# ADP/ATP translocase (slc25a5) in Xenopus tropicalis [Q6PBF5]

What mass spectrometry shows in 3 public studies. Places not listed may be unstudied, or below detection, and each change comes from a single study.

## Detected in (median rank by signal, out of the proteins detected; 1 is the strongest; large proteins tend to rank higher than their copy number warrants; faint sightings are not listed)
- embryo  #39 of 1900 (1 study)
- toe tip with claw  #260 of 2100 (1 study)
- back skin  #300 of 2100 (1 study)
- toe tip  #510 of 2300 (1 study)

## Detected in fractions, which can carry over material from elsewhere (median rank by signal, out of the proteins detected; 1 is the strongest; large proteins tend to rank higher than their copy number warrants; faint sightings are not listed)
- skin, stratum corneum  #120 of 1200 (1 study)

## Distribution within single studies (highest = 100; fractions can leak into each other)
- toe tip with claw 100, back skin 78, toe tip 32

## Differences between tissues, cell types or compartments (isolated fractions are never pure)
- clawless outer toe tips vs back skin, in Xenopus tropicalis: 2.5× lower (n=3)